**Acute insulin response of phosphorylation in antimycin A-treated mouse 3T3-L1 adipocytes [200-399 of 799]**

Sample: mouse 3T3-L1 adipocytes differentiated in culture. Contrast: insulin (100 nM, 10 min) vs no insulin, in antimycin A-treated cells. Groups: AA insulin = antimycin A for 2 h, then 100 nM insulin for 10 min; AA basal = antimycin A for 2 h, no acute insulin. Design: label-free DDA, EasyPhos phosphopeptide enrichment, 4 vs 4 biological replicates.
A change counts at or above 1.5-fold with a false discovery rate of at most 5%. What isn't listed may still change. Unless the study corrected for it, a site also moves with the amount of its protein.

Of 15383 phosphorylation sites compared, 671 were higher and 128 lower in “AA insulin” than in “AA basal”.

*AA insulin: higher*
Lmnb2 S401 (Lamin-B2) [P21619] [8.5-fold, 2/2 agree]
Phf2 S622 (Lysine-specific demethylase PHF2) [Q9WTU0] [8.5-fold, 4/4 agree]
Gga2 S414 (ADP-ribosylation factor-binding protein GGA2) [Q6P5E6] [8.3-fold, 4/4 agree]
Pdlim5 S137 (PDZ and LIM domain protein 5) [Q8CI51] [8.2-fold, 4/4 agree]
Gripap1 S620 (GRIP1-associated protein 1) [Q8VD04] [8.2-fold, 4/4 agree]
Ankrd11 S1623 (Ankyrin repeat domain-containing protein 11) [E9Q4F7] [8.2-fold, 4/4 agree]
Nek9 T333 (Serine/threonine-protein kinase Nek9) [Q8K1R7] [8.1-fold, 4/4 agree]
Larp1b S184 (La ribonucleoprotein 1B) [F6U5V1] [8.1-fold, 4/4 agree]
Cep170 S1152 (Centrosomal protein of 170 kDa) [Q6A065] [8.1-fold, 3/3 agree]
Bcl2l11 S73 (Bcl-2-like protein 11) [O54918] [8.1-fold, 4/4 agree]
Dbndd2 S117 (Dysbindin domain-containing protein 2) [Q9CRD4] [8.1-fold, 4/4 agree]
Tom1 S462 (Target of Myb1 membrane trafficking protein) [O88746] [8-fold, 4/4 agree]
Cmtm4 T208 (CKLF-like MARVEL transmembrane domain-containing protein 4) [Q8CJ61] [7.9-fold, 4/4 agree]
Flnc S2234 (Filamin-C) [Q8VHX6] [7.9-fold, 4/4 agree]
Proser2 S220 (Proline and serine-rich protein 2) [Q8C5R2] [7.9-fold, 4/4 agree]
Ahnak S4906 (AHNAK nucleoprotein) [E9Q616] [7.8-fold, 3/3 agree]
Patl1 S184 (Protein PAT1 homolog 1) [Q3TC46] [7.8-fold, 4/4 agree]
Patl1 S179 (Protein PAT1 homolog 1) [Q3TC46] [7.7-fold, 4/4 agree]
Clcc1 S429 and/or S433 (Chloride channel CLIC-like protein 1) [Q99LI2] [7.7-fold, 4/4 agree]
Ahcyl2 Y158 (Putative adenosylhomocysteinase 3) [Q68FL4] [7.7-fold, 3/3 agree]
Ubap2l T439 (Ubiquitin-associated protein 2-like) [Q80X50] [7.6-fold, 3/3 agree]
Zdhhc5 S395 (Palmitoyltransferase ZDHHC5) [Q8VDZ4] [7.6-fold, 3/3 agree]
Gsk3a S21 (Glycogen synthase kinase-3 alpha) [Q2NL51] [7.5-fold, 4/4 agree]
Dmtn S29 (Dematin) [Q9WV69] [7.5-fold, 4/4 agree]
Uvrag Y522 (UV radiation resistance-associated protein) [Q8K245] [7.5-fold, 4/4 agree]
Tnks1bp1 S1022 (182 kDa tankyrase-1-binding protein) [P58871] [7.5-fold, 4/4 agree]
Etv6 S169 (Transcription factor ETV6) [P97360] [7.5-fold, 3/3 agree]
Tom1 S464 (Target of Myb1 membrane trafficking protein) [O88746] [7.5-fold, 2/2 agree]
Jpt2 S30 (Jupiter microtubule associated homolog 2) [Q6PGH2] [7.5-fold, 4/4 agree]
Ndrg1 S330 (Protein NDRG1) [Q62433] [7.4-fold, 4/4 agree]
Bod1l S2907 (Biorientation of chromosomes in cell division protein 1-like 1) [E9Q6J5] [7.4-fold, 3/3 agree]
Ccdc6 T373 (Coiled-coil domain-containing protein 6) [D3YZP9] [7.4-fold, 4/4 agree]
Pdcd4 S457 (Programmed cell death protein 4) [Q61823] [7.3-fold, 4/4 agree]
Bnip3l S96 (BCL2/adenovirus E1B 19 kDa protein-interacting protein 3-like) [Q9Z2F7] [7.2-fold, 3/3 agree]
Usp24 S1296 (Ubiquitin carboxyl-terminal hydrolase 24) [B1AY13] [7.2-fold, 4/4 agree]
Ncoa6 S1485 (Nuclear receptor coactivator 6) [Q9JL19] [7.2-fold, 4/4 agree]
Gigyf1 S24 (GRB10-interacting GYF protein 1) [Q99MR1] [7.2-fold, 4/4 agree]
Add3 S423 (Gamma-adducin) [Q9QYB5] [7.1-fold, 4/4 agree]
Fryl T1960 (FRY like transcription coactivator) [F8VQ05] [7.1-fold, 3/3 agree]
Wfs1 S9 (Wolframin) [P56695] [7.1-fold, 4/4 agree]
Wfs1 S11 (Wolframin) [P56695] [7.1-fold, 4/4 agree]
Gorasp2 S418 (Golgi reassembly-stacking protein 2) [Q99JX3] [7.1-fold, 4/4 agree]
Timm50 S341 (Mitochondrial import inner membrane translocase subunit TIM50) [Q9D880] [7-fold, 4/4 agree]
Epb41 S678 (Protein 4.1) [P48193] [7-fold, 4/4 agree]
Tbc1d4 S577 (TBC1 domain family member 4) [Q8BYJ6] [7-fold, 4/4 agree]
Itsn1 T970 (Intersectin-1) [Q9Z0R4] [7-fold, 4/4 agree]
Utrn S3295 (Utrophin) [E9Q6R7] [7-fold, 4/4 agree]
Sfr1 S141 (Swi5-dependent recombination DNA repair protein 1 homolog) [Q8BP27] [7-fold, 4/4 agree]
Tns1 S604 (Tensin-1) [E9Q0S6] [7-fold, 4/4 agree]
Ahnak S211 (AHNAK nucleoprotein) [E9Q616] [6.9-fold, 4/4 agree]
Mrtfa S41 (Myocardin-related transcription factor A) [Q8K4J6] [6.9-fold, 4/4 agree]
Zmiz2 S395 (Zinc finger MIZ domain-containing protein 2) [Q8CIE2] [6.8-fold, 4/4 agree]
Gsk3b S9 (Glycogen synthase kinase-3 beta) [Q9WV60] [6.8-fold, 4/4 agree]
Ahnak S5553 (AHNAK nucleoprotein) [E9Q616] [6.8-fold, 4/4 agree]
Rreb1 S1629 (Ras-responsive element-binding protein 1) [Q3UH06] [6.8-fold, 4/4 agree]
Pikfyve S23 (1-phosphatidylinositol 3-phosphate 5-kinase) [Q9Z1T6] [6.7-fold, 4/4 agree]
U2surp S244 (U2 snRNP-associated SURP motif-containing protein) [Q6NV83] [6.7-fold, 4/4 agree]
Nop2 S59 (28S rRNA (cytosine-C(5))-methyltransferase) [Q922K7] [6.7-fold, 4/4 agree]
Cep170 S1150 (Centrosomal protein of 170 kDa) [Q6A065] [6.6-fold, 4/4 agree]
Mindy1 S103 (Ubiquitin carboxyl-terminal hydrolase MINDY-1) [Q76LS9] [6.6-fold, 4/4 agree]
Secisbp2 S229 (Selenocysteine insertion sequence-binding protein 2) [Q3U1C4] [6.6-fold, 4/4 agree]
Spag7 S202 (Sperm-associated antigen 7) [Q7TNE3] [6.4-fold, 4/4 agree]
Akap12 S270 (A-kinase anchor protein 12) [Q9WTQ5] [6.4-fold, 4/4 agree]
Tnks1bp1 T131 (182 kDa tankyrase-1-binding protein) [P58871] [6.4-fold, 4/4 agree]
Gapvd1 S1017 (GTPase-activating protein and VPS9 domain-containing protein 1) [Q6PAR5] [6.4-fold, 3/3 agree]
Slc9a1 S707 (Sodium/hydrogen exchanger 1) [Q61165] [6.4-fold, 4/4 agree]
Tbc1d2 T187 (TBC1 domain family member 2A) [B1AVH7] [6.3-fold, 4/4 agree]
Hnrnpa1 S199 (Heterogeneous nuclear ribonucleoprotein A1) [P49312] [6.3-fold, 4/4 agree]
Hbs1l S63 (HBS1-like protein) [Q69ZS7] [6.2-fold, 4/4 agree]
Tacc1 S376 (Transforming acidic coiled-coil-containing protein 1) [Q6Y685] [6.2-fold, 4/4 agree]
Pde3b S274 (cGMP-inhibited 3',5'-cyclic phosphodiesterase 3B) [Q61409] [6.2-fold, 4/4 agree]
Mfsd8 S18 (Major facilitator superfamily domain-containing protein 8) [Q8BH31] [6.2-fold, 4/4 agree]
Pde3b S273 (cGMP-inhibited 3',5'-cyclic phosphodiesterase 3B) [Q61409] [6.1-fold, 4/4 agree]
Zc3h11a S289 (Zinc finger CCCH domain-containing protein 11A) [Q6NZF1] [6.1-fold, 4/4 agree]
Psmf1 S189 (Proteasome inhibitor PI31 subunit) [Q8BHL8] [6.1-fold, 4/4 agree]
Tsc22d4 S271 (TSC22 domain family protein 4) [Q9EQN3] [6.1-fold, 4/4 agree]
Rrn3 S42 (RNA polymerase I-specific transcription initiation factor RRN3) [B2RS91] [6-fold, 4/4 agree]
Hspa12b S276 (Heat shock 70 kDa protein 12B) [Q9CZJ2] [6-fold, 4/4 agree]
Fam13a S287 (Protein FAM13A) [Q8BGI4] [6-fold, 4/4 agree]
Pex14 S232 (Peroxisomal membrane protein PEX14) [Q9R0A0] [5.9-fold, 4/4 agree]
Atf7 T326 (Cyclic AMP-dependent transcription factor ATF-7) [Q8R0S1] [5.9-fold, 4/4 agree]
Wbp11 S600 (WW domain-binding protein 11) [Q923D5] [5.9-fold, 4/4 agree]
Ube2h S3 and/or S5 (Ubiquitin-conjugating enzyme E2 H) [P62257] [5.9-fold, 4/4 agree]
Plekhg3 S1129 (Pleckstrin homology domain-containing family G member 3) [Q4VAC9] [5.9-fold, 4/4 agree]
Irs2 Y970 (Insulin receptor substrate 2) [P81122] [5.8-fold, 4/4 agree]
Ahnak S42 (AHNAK nucleoprotein) [E9Q616] [5.8-fold, 4/4 agree]
Gapvd1 S761 (GTPase-activating protein and VPS9 domain-containing protein 1) [Q6PAR5] [5.8-fold, 2/2 agree]
Birc2 S153 (Baculoviral IAP repeat-containing protein 2) [Q62210] [5.8-fold, 4/4 agree]
Ric1 S1016 (Guanine nucleotide exchange factor subunit RIC1) [Q69ZJ7] [5.7-fold, 4/4 agree]
Ccar2 S124 (Cell cycle and apoptosis regulator protein 2) [Q8VDP4] [5.7-fold, 4/4 agree]
Ddx17 S520 (Probable ATP-dependent RNA helicase DDX17) [Q501J6] [5.7-fold, 4/4 agree]
Fkbp15 S344 (FK506-binding protein 15) [Q6P9Q6] [5.7-fold, 4/4 agree]
Rtkn S520 (Rhotekin) [Q8C6B2] [5.7-fold, 4/4 agree]
Etv6 T165 (Transcription factor ETV6) [P97360] [5.6-fold, 4/4 agree]
Dab2ip S995 (Disabled homolog 2-interacting protein) [Q3UHC7] [5.5-fold, 4/4 agree]
Shc1 S139 (SHC-transforming protein 1) [P98083] [5.5-fold, 4/4 agree]
Ahnak S4890 (AHNAK nucleoprotein) [E9Q616] [5.5-fold, 4/4 agree]
Tbc1d4 S348 (TBC1 domain family member 4) [Q8BYJ6] [5.5-fold, 4/4 agree]
Ppp1r12c S411 (Protein phosphatase 1 regulatory subunit 12C) [Q3UMT1] [5.5-fold, 4/4 agree]
Ppp6r1 S739 (Serine/threonine-protein phosphatase 6 regulatory subunit 1) [Q7TSI3] [5.4-fold, 4/4 agree]
Ccm2 S402 (Cerebral cavernous malformations protein 2 homolog) [Q8K2Y9] [5.4-fold, 4/4 agree]
Prkag2 S117 (5'-AMP-activated protein kinase subunit gamma-2) [Q91WG5] [5.3-fold, 4/4 agree]
Pcbp1 S264 (Poly(rC)-binding protein 1) [P60335] [5.3-fold, 4/4 agree]
Pdzd2 S1818 (PDZ domain-containing protein 2) [E9Q1M1] [5.3-fold, 4/4 agree]
Scrib S1287 (Protein scribble homolog) [Q80U72] [5.3-fold, 4/4 agree]
Pcbp2 S268 (Poly(rC)-binding protein 2) [Q61990] [5.3-fold, 4/4 agree]
Ctr9 S1104 (RNA polymerase-associated protein CTR9 homolog) [Q62018] [5.2-fold, 2/2 agree]
Gorab T90 (RAB6-interacting golgin) [Q8BRM2] [5.2-fold, 4/4 agree]
Cbll1 S201 (E3 ubiquitin-protein ligase Hakai) [Q9JIY2] [5.2-fold, 4/4 agree]
Irs1 Y608 (Insulin receptor substrate 1) [P35569] [5.2-fold, 4/4 agree]
Prkag2 S113 (5'-AMP-activated protein kinase subunit gamma-2) [Q91WG5] [5.2-fold, 3/3 agree]
Eif4ebp1 S64 (Eukaryotic translation initiation factor 4E-binding protein 1) [Q60876] [5.1-fold, 4/4 agree]
Tnrc6b S1194 (Trinucleotide repeat-containing gene 6B protein) [Q8BKI2] [5.1-fold, 4/4 agree]
Mical3 S1216 ([F-actin]-monooxygenase MICAL3) [Q8CJ19] [5.1-fold, 4/4 agree]
Fam13a S322 (Protein FAM13A) [Q8BGI4] [5.1-fold, 4/4 agree]
Gigyf2 S26 (GRB10-interacting GYF protein 2) [Q6Y7W8] [5.1-fold, 4/4 agree]
Map1a T2182 (Microtubule-associated protein 1A) [Q9QYR6] [5.1-fold, 4/4 agree]
Phf8 S984 (Histone lysine demethylase PHF8) [Q80TJ7] [5.1-fold, 4/4 agree]
Gorab S87 (RAB6-interacting golgin) [Q8BRM2] [5-fold, 4/4 agree]
Lmna S424 (Prelamin-A/C) [P48678] [5-fold, 3/3 agree]
Ppp1r18 S221 (Phostensin) [Q8BQ30] [5-fold, 2/2 agree]
Phf3 S656 (PHD finger protein 3) [B2RQG2] [5-fold, 4/4 agree]
Rps6kb1 S441 and/or T444 (Ribosomal protein S6 kinase beta-1) [Q8BSK8] [5-fold, 4/4 agree]
Tpr S2223 (Nucleoprotein TPR) [F6ZDS4] [5-fold, 4/4 agree]
Nfia S396 (Nuclear factor 1 A-type) [Q02780] [4.9-fold, 4/4 agree]
Ubap2l S436 (Ubiquitin-associated protein 2-like) [Q80X50] [4.9-fold, 4/4 agree]
Irs2 Y671 (Insulin receptor substrate 2) [P81122] [4.9-fold, 4/4 agree]
Tle3 S245 (Transducin-like enhancer protein 3) [Q08122] [4.8-fold, 3/3 agree]
Rps6ka4 S343 (Ribosomal protein S6 kinase alpha-4) [Q9Z2B9] [4.8-fold, 4/4 agree]
Gigyf2 S30 (GRB10-interacting GYF protein 2) [Q6Y7W8] [4.8-fold, 4/4 agree]
Lpin1 S356 (Phosphatidate phosphatase LPIN1) [Q91ZP3] [4.8-fold, 4/4 agree]
Zdhhc5 S694 (Palmitoyltransferase ZDHHC5) [Q8VDZ4] [4.7-fold, 4/4 agree]
Rad23b T155 (UV excision repair protein RAD23 homolog B) [P54728] [4.7-fold, 4/4 agree]
Usp32 T1370 (Ubiquitin carboxyl-terminal hydrolase 32) [F8VPZ3] [4.7-fold, 3/3 agree]
Nelfa T277 (Negative elongation factor A) [Q8BG30] [4.7-fold, 4/4 agree]
Bltp3b S886 (Bridge-like lipid transfer protein family member 3B) [A2RSJ4] [4.7-fold, 3/3 agree]
Tasor S339 (Protein TASOR) [Q69ZR9] [4.7-fold, 4/4 agree]
Trio S2462 (Triple functional domain protein) [Q0KL02] [4.6-fold, 4/4 agree]
Irs1 S265 (Insulin receptor substrate 1) [P35569] [4.6-fold, 4/4 agree]
Bod1l T2890 (Biorientation of chromosomes in cell division protein 1-like 1) [E9Q6J5] [4.6-fold, 4/4 agree]
Zfp36l2 S127 (mRNA decay activator protein ZFP36L2) [P23949] [4.6-fold, 4/4 agree]
Nfia S303 (Nuclear factor 1 A-type) [Q02780] [4.6-fold, 4/4 agree]
Mepce S126 (7SK snRNA methylphosphate capping enzyme) [Q8K3A9] [4.6-fold, 4/4 agree]
Eif4ebp1 T69 (Eukaryotic translation initiation factor 4E-binding protein 1) [Q60876] [4.6-fold, 4/4 agree]
Phactr4 S145 (Phosphatase and actin regulator 4) [Q501J7] [4.6-fold, 4/4 agree]
Tns1 T1420 (Tensin-1) [E9Q0S6] [4.5-fold, 4/4 agree]
MGI:2138299 S193 (Ashwin) [Q922M7] [4.5-fold, 4/4 agree]
Ehbp1l1 S1460 (EH domain-binding protein 1-like protein 1) [Q99MS7] [4.5-fold, 4/4 agree]
Zc3h14 S309 (Zinc finger CCCH domain-containing protein 14) [Q8BJ05] [4.5-fold, 4/4 agree]
Abi1 S231 (Abl interactor 1) [Q8CBW3] [4.5-fold, 4/4 agree]
Slmap S148 (Sarcolemmal membrane-associated protein) [Q3URD3] [4.5-fold, 4/4 agree]
Acly S455 (ATP-citrate synthase) [Q91V92] [4.3-fold, 4/4 agree]
Gab1 S420 (GRB2-associated-binding protein 1) [Q9QYY0] [4.3-fold, 4/4 agree]
Cic S1080 (Protein capicua homolog) [Q924A2] [4.3-fold, 4/4 agree]
Psma5 S16 (Proteasome subunit alpha type-5) [Q9Z2U1] [4.2-fold, 4/4 agree]
Phc3 S312 (Polyhomeotic-like protein 3) [Q8CHP6] [4.2-fold, 4/4 agree]
Mical3 S685 ([F-actin]-monooxygenase MICAL3) [Q8CJ19] [4.2-fold, 4/4 agree]
Setd1a S1176 (Histone-lysine N-methyltransferase SETD1A) [E9PYH6] [4.2-fold, 4/4 agree]
Akap12 T272 (A-kinase anchor protein 12) [Q9WTQ5] [4.2-fold, 4/4 agree]
Pnn S96 (Pinin) [O35691] [4.1-fold, 4/4 agree]
Vim S39 (Vimentin) [P20152] [4.1-fold, 4/4 agree]
Cdyl S203 (Chromodomain Y-like protein) [Q9WTK2] [4.1-fold, 4/4 agree]
Fchsd2 S681 (F-BAR and double SH3 domains protein 2) [Q3USJ8] [4.1-fold, 4/4 agree]
Bod1l S632 (Biorientation of chromosomes in cell division protein 1-like 1) [E9Q6J5] [4.1-fold, 4/4 agree]
Irs2 S511 (Insulin receptor substrate 2) [P81122] [4.1-fold, 3/3 agree]
Camsap1 S1069 (Calmodulin-regulated spectrin-associated protein 1) [A2AHC3] [4.1-fold, 4/4 agree]
Sos1 S1120 (Son of sevenless homolog 1) [Q62245] [4.1-fold, 4/4 agree]
Bmi1 S313 (Polycomb complex protein BMI-1) [P25916] [4.1-fold, 3/3 agree]
Frs2 S503 (Fibroblast growth factor receptor substrate 2) [Q8C180] [4.1-fold, 4/4 agree]
Sik2 S545 (Serine/threonine-protein kinase SIK2) [Q8CFH6] [4-fold, 4/4 agree]
Bnip3l S165 (BCL2/adenovirus E1B 19 kDa protein-interacting protein 3-like) [Q9Z2F7] [4-fold, 4/4 agree]

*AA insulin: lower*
Ensa S109 (Alpha-endosulfine) [P60840] [1.8-fold, 4/4 agree]
Cavin2 S288 (Caveolae-associated protein 2) [Q63918] [1.7-fold, 4/4 agree]
Cavin2 S293 (Caveolae-associated protein 2) [Q63918] [1.7-fold, 4/4 agree]
Pi4k2a S47 (Phosphatidylinositol 4-kinase type 2-alpha) [Q2TBE6] [1.7-fold, 4/4 agree]
Atxn2 S834 (Ataxin-2) [O70305] [1.7-fold, 4/4 agree]
Sh3pxd2a S812 (SH3 and PX domain-containing protein 2A) [O89032] [1.7-fold, 4/4 agree]
Erc1 S17 and/or S21 (ELKS/Rab6-interacting/CAST family member 1) [Q99MI1] [1.7-fold, 4/4 agree]
Map4 S901 (Microtubule-associated protein 4) [P27546] [1.7-fold, 4/4 agree]
Ensa S2 (Alpha-endosulfine) [P60840] [1.7-fold, 4/4 agree]
Ahnak S217 (AHNAK nucleoprotein) [E9Q616] [1.7-fold, 4/4 agree]
Mast4 S1368 (Microtubule-associated serine/threonine-protein kinase 4) [Q811L6] [1.6-fold, 4/4 agree]
Brd8 S456 (Bromodomain-containing protein 8) [Q8R3B7] [1.6-fold, 4/4 agree]
Amotl1 S816 (Angiomotin-like protein 1) [Q9D4H4] [1.6-fold, 4/4 agree]
Bag3 S270 and/or S274 (BAG family molecular chaperone regulator 3) [Q9JLV1] [1.6-fold, 4/4 agree]
Slc4a10 S238 (Sodium-driven chloride bicarbonate exchanger) [Q5DTL9] [1.6-fold, 4/4 agree]
Ctnnd1 S230 (Catenin delta-1) [P30999] [1.6-fold, 4/4 agree]
Mia3 S1766 (Transport and Golgi organization protein 1 homolog) [Q8BI84] [1.6-fold, 4/4 agree]
Ctnnd1 S252 (Catenin delta-1) [P30999] [1.6-fold, 4/4 agree]
Plin1 S433 (Perilipin-1) [Q8CGN5] [1.6-fold, 4/4 agree]
Bcl9l S931 (B-cell CLL/lymphoma 9-like protein) [Q67FY2] [1.6-fold, 4/4 agree]
Ostf1 S214 (Osteoclast-stimulating factor 1) [Q62422] [1.6-fold, 4/4 agree]
Jmjd1c S320 and/or T322 and/or T324 (Probable JmjC domain-containing histone demethylation protein 2C) [Q69ZK6] [1.6-fold, 4/4 agree]
Dlc1 S89 (Rho GTPase-activating protein 7) [Q9R0Z9] [1.5-fold, 4/4 agree]
Kif13b S1380 (Kinesin family member 13B) [A0A286YCV9] [1.5-fold, 4/4 agree]
Ctnnd1 S268 (Catenin delta-1) [P30999] [1.5-fold, 4/4 agree]
Pphln1 S215 (Periphilin-1) [Q8K2H1] [1.5-fold, 4/4 agree]
Sh3bp4 S278 (SH3 domain-binding protein 4) [Q921I6] [1.5-fold, 4/4 agree]
Amotl1 S728 (Angiomotin-like protein 1) [Q9D4H4] [1.5-fold, 4/4 agree]
Phldb1 S472 (Pleckstrin homology-like domain family B member 1) [Q6PDH0] [1.5-fold, 4/4 agree]